**Canis lupus Cell cycle associated protein 1 (CAPRIN1)**

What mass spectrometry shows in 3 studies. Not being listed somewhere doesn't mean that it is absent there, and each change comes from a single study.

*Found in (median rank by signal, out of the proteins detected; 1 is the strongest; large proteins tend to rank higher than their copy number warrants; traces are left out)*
endothelial colony-forming cells: no. 770 of 7200 (1 study)
SI-6 cells (Canis lupus familiaris with Influenza A virus): no. 750 of 1300 (1 study)
MDCK cells (Canis lupus familiaris with Influenza A virus): no. 790 of 1300 (1 study)

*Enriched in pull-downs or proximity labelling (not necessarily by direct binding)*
Pals1-APEX2-EGFP with H2O2 (0 min) vs no-peroxide control [streptavidin pull-downs of APEX2 proximity-labelled proteins from MDCK-II cells]: 110× (n=3)